Title: CHLRE_16g650550v5 – Nucleoside diphosphate kinase, Chlamydomonas reinhardtii

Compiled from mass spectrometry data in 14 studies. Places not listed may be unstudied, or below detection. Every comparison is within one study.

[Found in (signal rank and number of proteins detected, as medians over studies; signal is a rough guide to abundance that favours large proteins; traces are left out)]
  cultured cells	rank 170 of 2600 (12 studies, middle half 100 to 240)

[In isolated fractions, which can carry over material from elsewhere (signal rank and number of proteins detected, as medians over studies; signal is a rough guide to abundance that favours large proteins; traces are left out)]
  cultured cells, thylakoids	rank 270 of 2200 (1 study)
  cultured cells, thylakoid membranes	rank 370 of 1300 (1 study)